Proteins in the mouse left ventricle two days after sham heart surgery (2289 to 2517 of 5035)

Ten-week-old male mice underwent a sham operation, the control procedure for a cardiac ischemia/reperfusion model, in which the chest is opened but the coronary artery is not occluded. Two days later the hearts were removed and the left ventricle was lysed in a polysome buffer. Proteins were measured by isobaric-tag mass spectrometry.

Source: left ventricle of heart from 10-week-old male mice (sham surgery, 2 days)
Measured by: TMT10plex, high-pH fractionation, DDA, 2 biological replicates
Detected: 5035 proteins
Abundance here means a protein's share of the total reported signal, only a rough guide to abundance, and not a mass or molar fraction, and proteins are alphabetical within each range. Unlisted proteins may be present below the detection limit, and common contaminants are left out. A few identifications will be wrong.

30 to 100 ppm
{"gene": "Abhd10", "accession": "Q6PE15", "description": "Palmitoyl-protein thioesterase ABHD10, mitochondrial"}
{"gene": "Acin1", "accession": "Q9JIX8", "description": "Apoptotic chromatin condensation inducer in the nucleus"}
{"gene": "Agfg1", "accession": "Q8K2K6", "description": "Arf-GAP domain and FG repeat-containing protein 1"}
{"gene": "Agpat5", "accession": "Q9D1E8", "description": "1-acyl-sn-glycerol-3-phosphate acyltransferase epsilon"}
{"gene": "Akap13", "accession": "E9Q394", "description": "A-kinase anchor protein 13"}
{"gene": "Ankle2", "accession": "Q6P1H6", "description": "Ankyrin repeat and LEM domain-containing protein 2"}
{"gene": "Anp32e", "accession": "P97822", "description": "Acidic leucine-rich nuclear phosphoprotein 32 family member E"}
{"gene": "Apex1", "accession": "P28352", "description": "DNA repair nuclease/redox regulator APEX1"}
{"gene": "Aqp1", "accession": "Q02013", "description": "Aquaporin-1"}
{"gene": "Arhgap12", "accession": "Q8C0D4", "description": "Rho GTPase-activating protein 12"}
{"gene": "Arhgap5", "accession": "P97393", "description": "Rho GTPase-activating protein 5"}
{"gene": "Arhgdib", "accession": "Q61599", "description": "Rho GDP-dissociation inhibitor 2"}
{"gene": "Arpc5l", "accession": "Q9D898", "description": "Actin-related protein 2/3 complex subunit 5-like protein"}
{"gene": "Arpin", "accession": "Q9D0A3", "description": "Arpin"}
{"gene": "Asah1", "accession": "Q9WV54", "description": "Acid ceramidase"}
{"gene": "Ate1", "accession": "Q9Z2A5", "description": "Arginyl-tRNA--protein transferase 1"}
{"gene": "Atox1", "accession": "O08997", "description": "Copper transport protein ATOX1"}
{"gene": "Atp6v0d1", "accession": "P51863", "description": "V-type proton ATPase subunit d 1"}
{"gene": "Atp6v1h", "accession": "Q8BVE3", "description": "V-type proton ATPase subunit H"}
{"gene": "Bag5", "accession": "Q8CI32", "description": "BAG family molecular chaperone regulator 5"}
{"gene": "Bckdk", "accession": "O55028", "description": "Branched-chain alpha-ketoacid dehydrogenase kinase"}
{"gene": "Bri3bp", "accession": "Q8BXV2", "description": "BRI3-binding protein"}
{"gene": "Btf3", "accession": "Q64152", "description": "Transcription factor BTF3"}
{"gene": "C9", "accession": "P06683", "description": "Complement component C9"}
{"gene": "Cacnb2", "accession": "Q8CC27", "description": "Voltage-dependent L-type calcium channel subunit beta-2"}
{"gene": "Calcoco1", "accession": "Q8CGU1", "description": "Calcium-binding and coiled-coil domain-containing protein 1"}
{"gene": "Carm1", "accession": "Q9WVG6", "description": "Histone-arginine methyltransferase CARM1"}
{"gene": "Caskin2", "accession": "Q8VHK1", "description": "Caskin-2"}
{"gene": "Cav3", "accession": "P51637", "description": "Caveolin-3"}
{"gene": "Cc2d1b", "accession": "Q8BRN9", "description": "Coiled-coil and C2 domain-containing protein 1B"}
{"gene": "Ccdc22", "accession": "Q9JIG7", "description": "Coiled-coil domain-containing protein 22"}
{"gene": "Cdc5l", "accession": "Q6A068", "description": "Cell division cycle 5-like protein"}
{"gene": "Cdk5", "accession": "P49615", "description": "Cyclin-dependent kinase 5"}
{"gene": "Celf2", "accession": "Q9Z0H4", "description": "CUGBP Elav-like family member 2"}
{"gene": "Chmp1a", "accession": "Q921W0", "description": "Charged multivesicular body protein 1a"}
{"gene": "Ciao3", "accession": "Q7TMW6", "description": "Cytosolic iron-sulfur assembly component 3"}
{"gene": "Cnot2", "accession": "Q8C5L3", "description": "CCR4-NOT transcription complex subunit 2"}
{"gene": "Col1a1", "accession": "P11087", "description": "Collagen alpha-1(I) chain"}
{"gene": "Commd3", "accession": "Q63829", "description": "COMM domain-containing protein 3"}
{"gene": "Comtd1", "accession": "Q8BIG7", "description": "Catechol O-methyltransferase domain-containing protein 1"}
{"gene": "Coq4", "accession": "Q8BGB8", "description": "Ubiquinone biosynthesis protein COQ4 homolog, mitochondrial"}
{"gene": "Cotl1", "accession": "Q9CQI6", "description": "Coactosin-like protein"}
{"gene": "Cpq", "accession": "Q9WVJ3", "description": "Carboxypeptidase Q"}
{"gene": "Csnk1a1", "accession": "Q8BK63", "description": "Casein kinase I isoform alpha"}
{"gene": "Csrp1", "accession": "P97315", "description": "Cysteine and glycine-rich protein 1"}
{"gene": "Cstf3", "accession": "Q99LI7", "description": "Cleavage stimulation factor subunit 3"}
{"gene": "Ctsa", "accession": "P16675", "description": "Lysosomal protective protein"}
{"gene": "Ctsh", "accession": "P49935", "description": "Pro-cathepsin H"}
{"gene": "Ctsz", "accession": "Q9WUU7", "description": "Cathepsin Z"}
{"gene": "Cyp20a1", "accession": "Q8BKE6", "description": "Cytochrome P450 20A1"}
{"gene": "Cyp4b1", "accession": "Q64462", "description": "Cytochrome P450 4B1"}
{"gene": "Dctn6", "accession": "Q9WUB4", "description": "Dynactin subunit 6"}
{"gene": "Dgat2", "accession": "Q9DCV3", "description": "Diacylglycerol O-acyltransferase 2"}
{"gene": "Dis3", "accession": "Q9CSH3", "description": "Exosome complex exonuclease RRP44"}
{"gene": "Dph1", "accession": "Q5NCQ5", "description": "2-(3-amino-3-carboxypropyl)histidine synthase subunit 1"}
{"gene": "Dym", "accession": "Q8CHY3", "description": "Dymeclin"}
{"gene": "Eef1e1", "accession": "Q9D1M4", "description": "Eukaryotic translation elongation factor 1 epsilon-1"}
{"gene": "Eif1a", "accession": "Q60872", "description": "Eukaryotic translation initiation factor 1A"}
{"gene": "Eif2b4", "accession": "Q61749", "description": "Translation initiation factor eIF2B subunit delta"}
{"gene": "Eif3k", "accession": "Q9DBZ5", "description": "Eukaryotic translation initiation factor 3 subunit K"}
{"gene": "Elac2", "accession": "Q80Y81", "description": "Zinc phosphodiesterase ELAC protein 2"}
{"gene": "Elavl1", "accession": "P70372", "description": "ELAV-like protein 1"}
{"gene": "Emc2", "accession": "Q9CRD2", "description": "ER membrane protein complex subunit 2"}
{"gene": "Emc3", "accession": "Q99KI3", "description": "ER membrane protein complex subunit 3"}
{"gene": "ENSMUSP00000020174.5", "accession": "ENSMUSP00000020174.5", "description": "syntaxin 7"}
{"gene": "ENSMUSP00000020289.8", "accession": "ENSMUSP00000020289.8", "description": "phosphatase domain containing, paladin 1"}
{"gene": "ENSMUSP00000022590.3", "accession": "ENSMUSP00000022590.3", "description": "DnaJ heat shock protein family (Hsp40) member"}
{"gene": "ENSMUSP00000026607.8", "accession": "ENSMUSP00000026607.8", "description": "choroidermia (RAB escort protein 1)"}
{"gene": "ENSMUSP00000027125.5", "accession": "ENSMUSP00000027125.5", "description": "coenzyme Q10B"}
{"gene": "ENSMUSP00000027981.7", "accession": "ENSMUSP00000027981.7", "description": "UDP-N-acetylglucosamine pyrophosphorylase 1"}
{"gene": "ENSMUSP00000031319.6", "accession": "ENSMUSP00000031319.6", "description": "pro-platelet basic protein"}
{"gene": "ENSMUSP00000032840.4", "accession": "ENSMUSP00000032840.4", "description": "mitochondrial ribosomal protein S11"}
{"gene": "ENSMUSP00000034896.6", "accession": "ENSMUSP00000034896.6", "description": "mitochondrial tRNA translation optimization 1"}
{"gene": "ENSMUSP00000035010.8", "accession": "ENSMUSP00000035010.8", "description": "STT3, subunit of the oligosaccharyltransferase"}
{"gene": "ENSMUSP00000035417.6", "accession": "ENSMUSP00000035417.6", "description": "pyruvate kinase liver and red blood cell"}
{"gene": "ENSMUSP00000044502.3", "accession": "ENSMUSP00000044502.3", "description": "EF hand domain containing 2"}
{"gene": "ENSMUSP00000044801.6", "accession": "ENSMUSP00000044801.6", "description": "HECT and RLD domain containing E3 ubiquitin pro"}
{"gene": "ENSMUSP00000049000.8", "accession": "ENSMUSP00000049000.8", "description": "NADH dehydrogenase (ubiquinone) flavoprotein"}
{"gene": "ENSMUSP00000052758.7", "accession": "ENSMUSP00000052758.7", "description": "intersectin 2"}
{"gene": "ENSMUSP00000058990.7", "accession": "ENSMUSP00000058990.7", "description": "component of oligomeric golgi complex 7"}
{"gene": "ENSMUSP00000062392.4", "accession": "ENSMUSP00000062392.4", "description": "protein kinase C, alpha"}
{"gene": "ENSMUSP00000062811.5", "accession": "ENSMUSP00000062811.5", "description": "HscB iron-sulfur cluster co-chaperone"}
{"gene": "ENSMUSP00000075655.6", "accession": "ENSMUSP00000075655.6", "description": "pre-mRNA processing factor 40A"}
{"gene": "ENSMUSP00000093939.4", "accession": "ENSMUSP00000093939.4", "description": "adenylate cyclase 6"}
{"gene": "ENSMUSP00000098052.2", "accession": "ENSMUSP00000098052.2", "description": "aminoacyl tRNA synthetase complex-interacting"}
{"gene": "ENSMUSP00000100214.1", "accession": "ENSMUSP00000100214.1", "description": "immunoglobulin heavy constant gamma 2B"}
{"gene": "ENSMUSP00000101999.1", "accession": "ENSMUSP00000101999.1", "description": "phosphoribosyl pyrophosphate synthetase-as"}
{"gene": "ENSMUSP00000104805.1", "accession": "ENSMUSP00000104805.1", "description": "ATPase, class II, type 9A"}
{"gene": "ENSMUSP00000105179.2", "accession": "ENSMUSP00000105179.2", "description": "RAS p21 protein activator 1"}
{"gene": "ENSMUSP00000105783.1", "accession": "ENSMUSP00000105783.1", "description": "TatD DNase domain containing 1"}
{"gene": "ENSMUSP00000111023.2", "accession": "ENSMUSP00000111023.2", "description": "solute carrier family 12, member 2"}
{"gene": "ENSMUSP00000116768.1", "accession": "ENSMUSP00000116768.1", "description": "sorbin and SH3 domain containing 2"}
{"gene": "ENSMUSP00000117256.2", "accession": "ENSMUSP00000117256.2", "description": "polyadenylate binding protein-interacting pro"}
{"gene": "ENSMUSP00000124666.1", "accession": "ENSMUSP00000124666.1", "description": "aarF domain containing kinase 5"}
{"gene": "ENSMUSP00000139434.1", "accession": "ENSMUSP00000139434.1", "description": ""}
{"gene": "ENSMUSP00000142936.1", "accession": "ENSMUSP00000142936.1", "description": "nexilin"}
{"gene": "Entpd5", "accession": "Q9WUZ9", "description": "Ectonucleoside triphosphate diphosphohydrolase 5"}
{"gene": "Epb41l3", "accession": "Q9WV92", "description": "Band 4.1-like protein 3"}
{"gene": "Epb42", "accession": "P49222", "description": "Protein 4.2"}
{"gene": "Exoc7", "accession": "O35250", "description": "Exocyst complex component 7"}
{"gene": "Fam98b", "accession": "Q80VD1", "description": "Protein FAM98B"}
{"gene": "Fhod1", "accession": "Q6P9Q4", "description": "FH1/FH2 domain-containing protein 1"}
{"gene": "Fkbp7", "accession": "O54998", "description": "Peptidyl-prolyl cis-trans isomerase FKBP7"}
{"gene": "Fmc1", "accession": "Q9CR13", "description": "Protein FMC1 homolog"}
{"gene": "G3bp1", "accession": "P97855", "description": "Ras GTPase-activating protein-binding protein 1"}
{"gene": "Gclm", "accession": "O09172", "description": "Glutamate--cysteine ligase regulatory subunit"}
{"gene": "Gdpd1", "accession": "Q9CRY7", "description": "Lysophospholipase D GDPD1"}
{"gene": "Gmds", "accession": "Q8K0C9", "description": "GDP-mannose 4,6 dehydratase"}
{"gene": "Gmppa", "accession": "Q922H4", "description": "Mannose-1-phosphate guanylyltransferase regulatory subunit alpha"}
{"gene": "Gnb2", "accession": "P62880", "description": "Guanine nucleotide-binding protein G(I)/G(S)/G(T) subunit beta-2"}
{"gene": "Gng12", "accession": "Q9DAS9", "description": "Guanine nucleotide-binding protein G(I)/G(S)/G(O) subunit gamma-12"}
{"gene": "Gnl1", "accession": "P36916", "description": "Guanine nucleotide-binding protein-like 1"}
{"gene": "Gphn", "accession": "Q8BUV3", "description": "Gephyrin"}
{"gene": "Gsk3a", "accession": "Q2NL51", "description": "Glycogen synthase kinase-3 alpha"}
{"gene": "Gsk3b", "accession": "Q9WV60", "description": "Glycogen synthase kinase-3 beta"}
{"gene": "Gstt1", "accession": "Q64471", "description": "Glutathione S-transferase theta-1"}
{"gene": "H2-D1", "accession": "P01899", "description": "H-2 class I histocompatibility antigen, D-B alpha chain"}
{"gene": "Hdgf", "accession": "P51859", "description": "Hepatoma-derived growth factor"}
{"gene": "Hip1r", "accession": "Q9JKY5", "description": "Huntingtin-interacting protein 1-related protein"}
{"gene": "Hmga1", "accession": "P17095", "description": "High mobility group protein HMG-I/HMG-Y"}
{"gene": "Hspbp1", "accession": "Q99P31", "description": "Hsp70-binding protein 1"}
{"gene": "Immp1l", "accession": "Q9CQU8", "description": "Mitochondrial inner membrane protease subunit 1"}
{"gene": "Irgm1", "accession": "Q60766", "description": "Immunity-related GTPase family M protein 1"}
{"gene": "Kcnj11", "accession": "Q61743", "description": "ATP-sensitive inward rectifier potassium channel 11"}
{"gene": "Kpna4", "accession": "O35343", "description": "Importin subunit alpha-3"}
{"gene": "Larp4b", "accession": "Q6A0A2", "description": "La-related protein 4B"}
{"gene": "Lrrc8a", "accession": "Q80WG5", "description": "Volume-regulated anion channel subunit LRRC8A"}
{"gene": "Ltf", "accession": "P08071", "description": "Lactotransferrin"}
{"gene": "Lyn", "accession": "P25911", "description": "Tyrosine-protein kinase Lyn"}
{"gene": "Lztfl1", "accession": "Q9JHQ5", "description": "Leucine zipper transcription factor-like protein 1"}
{"gene": "Magoh", "accession": "P61327", "description": "Protein mago nashi homolog"}
{"gene": "Mob2", "accession": "Q8VI63", "description": "MOB kinase activator 2"}
{"gene": "Mrpl14", "accession": "Q9D1I6", "description": "Large ribosomal subunit protein uL14m"}
{"gene": "Mrpl51", "accession": "Q9CPY1", "description": "Large ribosomal subunit protein mL51"}
{"gene": "Mrps17", "accession": "Q9CQE3", "description": "Small ribosomal subunit protein uS17m"}
{"gene": "Mrps25", "accession": "Q9D125", "description": "Small ribosomal subunit protein mS25"}
{"gene": "Mrps34", "accession": "Q9JIK9", "description": "Small ribosomal subunit protein mS34"}
{"gene": "Mterf2", "accession": "Q8BKY8", "description": "Transcription termination factor 2, mitochondrial"}
{"gene": "Mtnd4", "accession": "P03911", "description": "NADH-ubiquinone oxidoreductase chain 4"}
{"gene": "Myg1", "accession": "Q9JK81", "description": "MYG1 exonuclease"}
{"gene": "Naga", "accession": "Q9QWR8", "description": "Alpha-N-acetylgalactosaminidase"}
{"gene": "Ndufs6", "accession": "P52503", "description": "NADH dehydrogenase [ubiquinone] iron-sulfur protein 6, mitochondrial"}
{"gene": "Nt5c3a", "accession": "Q9D020", "description": "Cytosolic 5'-nucleotidase 3A"}
{"gene": "Nup54", "accession": "Q8BTS4", "description": "Nuclear pore complex protein Nup54"}
{"gene": "Oxr1", "accession": "Q4KMM3", "description": "Oxidation resistance protein 1"}
{"gene": "Pbxip1", "accession": "Q3TVI8", "description": "Pre-B-cell leukemia transcription factor-interacting protein 1"}
{"gene": "Pde12", "accession": "Q3TIU4", "description": "2',5'-phosphodiesterase 12"}
{"gene": "Pdgfrb", "accession": "P05622", "description": "Platelet-derived growth factor receptor beta"}
{"gene": "Pdk3", "accession": "Q922H2", "description": "[Pyruvate dehydrogenase (acetyl-transferring)] kinase isozyme 3, mitochondrial"}
{"gene": "Pecr", "accession": "Q99MZ7", "description": "Peroxisomal trans-2-enoyl-CoA reductase"}
{"gene": "Pfas", "accession": "Q5SUR0", "description": "Phosphoribosylformylglycinamidine synthase"}
{"gene": "Pik3r1", "accession": "P26450", "description": "Phosphatidylinositol 3-kinase regulatory subunit alpha"}
{"gene": "Pik3r4", "accession": "Q8VD65", "description": "Phosphoinositide 3-kinase regulatory subunit 4"}
{"gene": "Ppfibp1", "accession": "Q8C8U0", "description": "Liprin-beta-1"}
{"gene": "Ppil1", "accession": "Q9D0W5", "description": "Peptidyl-prolyl cis-trans isomerase-like 1"}
{"gene": "Ppp6r1", "accession": "Q7TSI3", "description": "Serine/threonine-protein phosphatase 6 regulatory subunit 1"}
{"gene": "Prkab1", "accession": "Q9R078", "description": "5'-AMP-activated protein kinase subunit beta-1"}
{"gene": "Psmb8", "accession": "P28063", "description": "Proteasome subunit beta type-8"}
{"gene": "Psmg1", "accession": "Q9JK23", "description": "Proteasome assembly chaperone 1"}
{"gene": "Pycr3", "accession": "Q9DCC4", "description": "Pyrroline-5-carboxylate reductase 3"}
{"gene": "Rab21", "accession": "P35282", "description": "Ras-related protein Rab-21"}
{"gene": "Rab3a", "accession": "P63011", "description": "Ras-related protein Rab-3A"}
{"gene": "Rab8b", "accession": "P61028", "description": "Ras-related protein Rab-8B"}
{"gene": "Rabgef1", "accession": "Q9JM13", "description": "Rab5 GDP/GTP exchange factor"}
{"gene": "Rad23b", "accession": "P54728", "description": "UV excision repair protein RAD23 homolog B"}
{"gene": "Ralb", "accession": "Q9JIW9", "description": "Ras-related protein Ral-B"}
{"gene": "Ralgapa1", "accession": "Q6GYP7", "description": "Ral GTPase-activating protein subunit alpha-1"}
{"gene": "Raly", "accession": "Q64012", "description": "RNA-binding protein Raly"}
{"gene": "Rbp1", "accession": "Q00915", "description": "Retinol-binding protein 1"}
{"gene": "Rhog", "accession": "P84096", "description": "Rho-related GTP-binding protein RhoG"}
{"gene": "Rmnd5a", "accession": "Q80YQ8", "description": "E3 ubiquitin-protein ligase RMND5A"}
{"gene": "Rnf114", "accession": "Q9ET26", "description": "E3 ubiquitin-protein ligase RNF114"}
{"gene": "Rnf14", "accession": "Q9JI90", "description": "E3 ubiquitin-protein ligase RNF14"}
{"gene": "Romo1", "accession": "P60603", "description": "Reactive oxygen species modulator 1"}
{"gene": "Rpap3", "accession": "Q9D706", "description": "RNA polymerase II-associated protein 3"}
{"gene": "Rpia", "accession": "P47968", "description": "Ribose-5-phosphate isomerase"}
{"gene": "Rpl22", "accession": "P67984", "description": "Large ribosomal subunit protein eL22"}
{"gene": "Sbf1", "accession": "Q6ZPE2", "description": "Myotubularin-related protein 5"}
{"gene": "Sec62", "accession": "Q8BU14", "description": "Translocation protein SEC62"}
{"gene": "Serpina1d", "accession": "Q00897", "description": "Alpha-1-antitrypsin 1-4"}
{"gene": "Serpina3m", "accession": "Q03734", "description": "Serine protease inhibitor A3M"}
{"gene": "Sgcb", "accession": "P82349", "description": "Beta-sarcoglycan"}
{"gene": "Shoc2", "accession": "O88520", "description": "Leucine-rich repeat protein SHOC-2"}
{"gene": "Slc25a24", "accession": "Q8BMD8", "description": "Mitochondrial adenyl nucleotide antiporter SLC25A24"}
{"gene": "Slc25a35", "accession": "Q5SWT3", "description": "Solute carrier family 25 member 35"}
{"gene": "Smap2", "accession": "Q7TN29", "description": "Stromal membrane-associated protein 2"}
{"gene": "Snap23", "accession": "O09044", "description": "Synaptosomal-associated protein 23"}
{"gene": "Snrpb2", "accession": "Q9CQI7", "description": "U2 small nuclear ribonucleoprotein B''"}
{"gene": "Snrpd2", "accession": "P62317", "description": "Small nuclear ribonucleoprotein Sm D2"}
{"gene": "Srgap2", "accession": "Q91Z67", "description": "SLIT-ROBO Rho GTPase-activating protein 2"}
{"gene": "Srsf1", "accession": "Q6PDM2", "description": "Serine/arginine-rich splicing factor 1"}
{"gene": "Stam", "accession": "P70297", "description": "Signal transducing adapter molecule 1"}
{"gene": "Stambp", "accession": "Q9CQ26", "description": "STAM-binding protein"}
{"gene": "Stat5a", "accession": "P42230", "description": "Signal transducer and activator of transcription 5A"}
{"gene": "Stau1", "accession": "Q9Z108", "description": "Double-stranded RNA-binding protein Staufen homolog 1"}
{"gene": "Stbd1", "accession": "Q8C7E7", "description": "Starch-binding domain-containing protein 1"}
{"gene": "Stk38l", "accession": "Q7TSE6", "description": "Serine/threonine-protein kinase 38-like"}
{"gene": "Surf1", "accession": "P09925", "description": "Surfeit locus protein 1"}
{"gene": "Taok1", "accession": "Q5F2E8", "description": "Serine/threonine-protein kinase TAO1"}
{"gene": "Tcerg1", "accession": "Q8CGF7", "description": "Transcription elongation regulator 1"}
{"gene": "Tcp11l2", "accession": "Q8K1H7", "description": "T-complex protein 11-like protein 2"}
{"gene": "Thoc2", "accession": "B1AZI6", "description": "THO complex subunit 2"}
{"gene": "Thrap3", "accession": "Q569Z6", "description": "Thyroid hormone receptor-associated protein 3"}
{"gene": "Tmed2", "accession": "Q9R0Q3", "description": "Transmembrane emp24 domain-containing protein 2"}
{"gene": "Tmem11", "accession": "Q8BK08", "description": "Transmembrane protein 11, mitochondrial"}
{"gene": "Tmem126b", "accession": "Q9D1R1", "description": "Complex I assembly factor TMEM126B, mitochondrial"}
{"gene": "Tpd52l2", "accession": "Q9CYZ2", "description": "Tumor protein D54"}
{"gene": "Trappc2l", "accession": "Q9JME7", "description": "Trafficking protein particle complex subunit 2-like protein"}
{"gene": "Trim54", "accession": "Q9ERP3", "description": "Tripartite motif-containing protein 54"}
{"gene": "Ttll12", "accession": "Q3UDE2", "description": "Tubulin--tyrosine ligase-like protein 12"}
{"gene": "U2af2", "accession": "P26369", "description": "Splicing factor U2AF 65 kDa subunit"}
{"gene": "Ube4a", "accession": "E9Q735", "description": "Ubiquitin conjugation factor E4 A"}
{"gene": "Ubxn1", "accession": "Q922Y1", "description": "UBX domain-containing protein 1"}
{"gene": "Ufc1", "accession": "Q9CR09", "description": "Ubiquitin-fold modifier-conjugating enzyme 1"}
{"gene": "Uqcc2", "accession": "Q9CQY6", "description": "Ubiquinol-cytochrome c reductase complex assembly factor 2"}
{"gene": "Vamp5", "accession": "Q9Z2P8", "description": "Vesicle-associated membrane protein 5"}
{"gene": "Vdac2", "accession": "Q60930", "description": "Non-selective voltage-gated ion channel VDAC2"}
{"gene": "Vps11", "accession": "Q91W86", "description": "Vacuolar protein sorting-associated protein 11 homolog"}
{"gene": "Vps28", "accession": "Q9D1C8", "description": "Vacuolar protein sorting-associated protein 28 homolog"}
{"gene": "Vps33a", "accession": "Q9D2N9", "description": "Vacuolar protein sorting-associated protein 33A"}
{"gene": "Vps53", "accession": "Q8CCB4", "description": "Vacuolar protein sorting-associated protein 53 homolog"}
{"gene": "Washc4", "accession": "Q3UMB9", "description": "WASH complex subunit 4"}
{"gene": "Wasl", "accession": "Q91YD9", "description": "Actin nucleation-promoting factor WASL"}
{"gene": "Wdfy1", "accession": "E9Q4P1", "description": "WD repeat and FYVE domain-containing protein 1"}
{"gene": "Wdr45b", "accession": "Q9CR39", "description": "WD repeat domain phosphoinositide-interacting protein 3"}
{"gene": "Wdr82", "accession": "Q8BFQ4", "description": "WD repeat-containing protein 82"}
{"gene": "Wdsub1", "accession": "Q9D0I6", "description": "WD repeat, SAM and U-box domain-containing protein 1"}
{"gene": "Wipi1", "accession": "Q8R3E3", "description": "WD repeat domain phosphoinositide-interacting protein 1"}
{"gene": "Xpo5", "accession": "Q924C1", "description": "Exportin-5"}